== secA (Protein translocase subunit SecA), Helicobacter pylori ==

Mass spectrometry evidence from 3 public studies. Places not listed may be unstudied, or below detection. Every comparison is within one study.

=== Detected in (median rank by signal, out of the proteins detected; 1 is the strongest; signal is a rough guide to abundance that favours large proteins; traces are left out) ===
cultured cells [#320 of 1100 (3 studies, 110 to 400)]

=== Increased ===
trypsin shaving vs no trypsin, 10 min, unfixed cells, in shaving supernatant of live Helicobacter pylori strain J99 cells: 24x (n=4)
trypsin shaving vs no trypsin, 20 min, unfixed cells, in shaving supernatant of live Helicobacter pylori strain J99 cells: 32x (n=4)
trypsin shaving vs no trypsin, 30 min, unfixed cells, in shaving supernatant of live Helicobacter pylori strain J99 cells: 60x (n=4)
trypsin shaving vs no trypsin, 10 min, PFA-fixed cells, in shaving supernatant of live Helicobacter pylori strain J99 cells: 4.2x (n=4)
trypsin shaving vs no trypsin, 30 min, PFA-fixed cells, in shaving supernatant of live Helicobacter pylori strain J99 cells: 7.5x (n=4)